**5574862 Uncharacterized protein in Aedes aegypti [Q16Q00]**

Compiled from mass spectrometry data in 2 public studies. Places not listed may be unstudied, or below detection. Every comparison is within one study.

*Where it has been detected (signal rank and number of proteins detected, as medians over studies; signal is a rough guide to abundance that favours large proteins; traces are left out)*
  Aag-2 cells — rank 490 of 1400 (1 study)
  Aag-2 cells (Aedes aegypti with Chikungunya virus) — rank 580 of 1300 (1 study)
  testis (Aedes aegypti with Wolbachia pipientis) — rank 1100 of 2400 (1 study)